== Toxoplasma gondii TGGT1_249180 (Bifunctional dihydrofolate reductase-thymidylate synthase) ==

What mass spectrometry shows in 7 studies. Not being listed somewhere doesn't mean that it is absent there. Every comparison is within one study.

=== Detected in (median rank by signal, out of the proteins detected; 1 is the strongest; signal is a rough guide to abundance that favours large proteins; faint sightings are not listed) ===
• cultured cells — no. 89 of 2600 (1 study)
• tachyzoites — no. 250 of 4400 (3 studies, 230 to 290)

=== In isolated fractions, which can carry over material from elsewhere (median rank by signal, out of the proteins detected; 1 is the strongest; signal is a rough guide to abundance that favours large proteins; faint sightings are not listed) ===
• tachyzoites, vesicle-depleted supernatant — no. 130 of 510 (1 study)

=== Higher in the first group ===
• Toxoplasma gondii infection vs uninfected [cultured human cells]: quantified only in infected (n=6)

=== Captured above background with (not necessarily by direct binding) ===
• SDHB-HA pull-down vs QCR2-HA pull-down [anti-HA immunoprecipitations from Toxoplasma gondii tachyzoites]: quantified only in SDHB-HA IP (n=4)